pnp (Polyribonucleotide nucleotidyltransferase), Flavobacterium johnsoniae [A5FJZ1]

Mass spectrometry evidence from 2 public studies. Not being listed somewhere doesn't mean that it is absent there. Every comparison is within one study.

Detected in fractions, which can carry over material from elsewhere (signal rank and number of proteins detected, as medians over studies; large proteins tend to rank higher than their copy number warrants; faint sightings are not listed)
* cultured cells, culture medium; no. 100 of 1200 (1 study)
* cultured cells, soluble fraction; no. 150 of 2400 (1 study)
* cultured cells, membranes; no. 300 of 1700 (2 studies)